Mus musculus Derl2 (Derlin-2) [Q8BNI4]

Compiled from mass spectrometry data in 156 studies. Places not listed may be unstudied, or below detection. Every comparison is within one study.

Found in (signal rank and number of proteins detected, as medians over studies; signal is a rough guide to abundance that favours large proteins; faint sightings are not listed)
• liver-recruited macrophages: #940 of 4600 (1 study)
• cardiomyocytes: #1400 of 5500 (1 study)
• fetal liver HSPCs: #1300 of 3800 (1 study)
• intestinal epithelial cells: #1900 of 7300 (1 study)
• bone marrow-derived macrophages (Mus musculus with Mycobacterium avium): #1100 of 2100 (1 study)
• pancreatic islets: #2300 of 8400 (3 studies, 2300 to 2800)
• small intestine epithelium: #1800 of 4900 (1 study)
• lung adenocarcinoma cells: #1900 of 5500 (1 study)
• peritoneal macrophages: #2100 of 6800 (1 study)
• cultured microglia: #2200 of 7000 (1 study)
• spinal cord stem cell cultures: #2300 of 7700 (1 study)
• calvarial osteoblasts: #1900 of 4800 (1 study)
• hepatocytes: #2500 of 7700 (2 studies, 1400 to 3500)
• gonadal white adipocytes: #2500 of 7600 (1 study)
• liver: #2100 of 5200 (56 studies, middle half 1500 to 2700)
• splenic red pulp macrophages: #2500 of 6400 (1 study)
• glomerulus: #2500 of 6200 (2 studies, 2200 to 2800)
• oocytes: #2300 of 4700 (2 studies, 1800 to 2800)
• round spermatids: #2700 of 6100 (2 studies, 2500 to 3000)
• adipose tissue: #2800 of 6500 (1 study)
• BV-2 cells: #3000 of 7100 (2 studies, 2600 to 3400)
• embryonic fibroblasts: #3200 of 7600 (6 studies, 2700 to 6100)
• CD8+ T cells: #3100 of 6900 (5 studies, 2100 to 3900)
• testis: #3500 of 8400 (3 studies, 2900 to 6000)
• primary hepatocytes: #2700 of 4900 (2 studies, 2300 to 3100)
• brown adipose tissue: #2800 of 5400 (4 studies, 2300 to 4400)
• Paneth cells: #2600 of 4600 (1 study)
• bone marrow-derived macrophages: #3100 of 6300 (3 studies, 1800 to 3900)
• NIH-3T3 cells: #3000 of 5700 (3 studies, 2900 to 3700)
• sperm: #2700 of 4600 (2 studies, 2600 to 2800)
• subcutaneous adipose tissue: #3800 of 8700 (1 study)
• kidney: #3400 of 7000 (6 studies, 2200 to 4900)
• podocytes: #2400 of 3500 (1 study)
• pancreas: #3400 of 7000 (3 studies, 1600 to 4500)
• Paneth cells (Mus musculus with Salmonella enterica): #2800 of 4600 (1 study)
• visceral adipose tissue: #3900 of 8700 (1 study)
• microglia: #3300 of 6000 (5 studies, 1500 to 4200)
• spleen: #3900 of 8500 (4 studies, 2800 to 5900)
• kidney tubules: #3300 of 6100 (2 studies, 3200 to 3400)
• thoracic aorta: #3800 of 7900 (1 study)
• γδT17 cells: #3300 of 6100 (1 study)
• colon epithelial cells: #2900 of 4700 (1 study)
• paw skin: #3600 of 6900 (2 studies, 3300 to 3800)
• Pfa1 cells: #2800 of 4100 (1 study)
• IMG microglial cells: #4000 of 7800 (2 studies, 3500 to 4400)
• cortical neurons: #3500 of 6000 (1 study)
• lung: #4200 of 8400 (5 studies, 3100 to 4600)
• hippocampus: #3900 of 6800 (1 study)
• epididymal white adipose tissue: #4000 of 6700 (2 studies, 3100 to 4800)
• CD4+ T cells: #4300 of 7500 (2 studies, 3700 to 4900)
• B16-F10 cells: #4300 of 7400 (1 study)
• RAW264.7 cells: #3500 of 5100 (2 studies, 3400 to 3700)
• spinal cord macrophages: #4600 of 8400 (1 study)
• spermatogonia: #4300 of 7300 (1 study)
• dorsal root ganglion: #4800 of 8800 (2 studies, 4600 to 5000)
• colon: #4800 of 8800 (3 studies, 2800 to 5100)
• cytotoxic T cells: #4300 of 6800 (3 studies, 3800 to 4600)
• mast cells: #4300 of 6600 (1 study)
• kidney glomerulus: #5000 of 8800 (1 study)
• thymus: #4800 of 7900 (2 studies, 4100 to 5400)
• stomach: #4800 of 8000 (2 studies, 4500 to 5100)
• pancreatic cancer cells: #4600 of 7100 (1 study)
• cortex: #4500 of 6700 (1 study)
• fibroblasts: #5000 of 7900 (1 study)
• spermatocytes: #4700 of 7000 (1 study)
• small intestine: #4600 of 6900 (1 study)
• Hepa 1-6 cells: #5300 of 7800 (1 study)
• intestine: #5400 of 8000 (1 study)

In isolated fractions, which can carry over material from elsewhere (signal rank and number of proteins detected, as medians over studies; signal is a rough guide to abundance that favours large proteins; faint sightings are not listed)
• small intestinal epithelial cells, membranes: #1000 of 6400 (1 study)
• liver, membranes: #960 of 3500 (1 study)
• bone marrow, membranes: #2000 of 8900 (1 study)
• embryonic stem cells, nucleus: #1800 of 6700 (1 study)

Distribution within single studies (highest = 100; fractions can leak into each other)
• fractions of 4T1 cells: blebbisomes 100, 2800 g pellet 71, motile vesicles 49, large extracellular vesicles 31

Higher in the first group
• activated vs naive, in primary B cells from mouse lymph nodes: 1.8× (n=3)
• Usp30 knockout vs wild type, both restimulated with anti-CD3 for 4.5 h, in in vitro activated cytotoxic T lymphocytes from mouse, maintained in IL-2: 1.6× (n=4)
• hepatocyte-specific Atg7 knockout vs control, in cytoplasmic fraction of livers from 3-month-old C57BL/6 mice: 2×
• hepatocyte Atg7 knockout with p62 S351A vs control, in cytoplasmic fraction of livers from 3-month-old C57BL/6 mice: 1.7×
• hepatocyte Atg7 knockout with p62 T352A vs control, in cytoplasmic fraction of livers from 3-month-old C57BL/6 mice: 1.8×
• bleomycin vs saline, in Vcan heterozygous mice, in lung tissue of mice: 1.7× (n=3)
• postnatal day 5 vs day 2, in oocytes isolated from mouse ovaries: 1.8× (n=6)
• 24 h 2D culture of primary hepatocytes vs whole liver, in primary hepatocytes isolated from liver of adult male C57BL/6NTac mice and 2D-cultured vs liver of adult male C57BL/6NTac mice: quantified only in Cultured 24 h (n=8)
• zygotene vs leptotene spermatocytes, in sorted male germ cells from mouse testis: 2.9× (n=3)

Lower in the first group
• 4 weeks vs 1 week of age, in brain of C57BL/6J mice: 3.2× (n=9)
• ZNG1 mutant vs wild type, both with Beng50, in cultured mouse cells with mutant ZNG1 vs cultured mouse cells with wild-type ZNG1: 1.7× (n=4)
• liver-specific Lonp1 knockout vs wild type, in liver of mice: 2.2× (n=3)
• beta-cell Vps41 knockout vs floxed control, in pancreatic islets of female mice: 2.1× (n=3)
• retinoic acid (36 h) vs untreated, in in vitro cultured undifferentiated spermatogonia from mouse testis: 3.1× (n=3)

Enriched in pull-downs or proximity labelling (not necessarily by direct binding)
• PSD95 intrabody-TurboID vs control TurboID, wild-type mice, 1 month, in biotinylated proteins captured from hippocampal CA1 pyramidal neurons of mice: 4.1× (n=4)
• PSD95 intrabody-TurboID vs control TurboID, wild-type mice, 6 months, in biotinylated proteins captured from hippocampal CA1 pyramidal neurons of mice: quantified only in WT 6m PSD95 (n=4)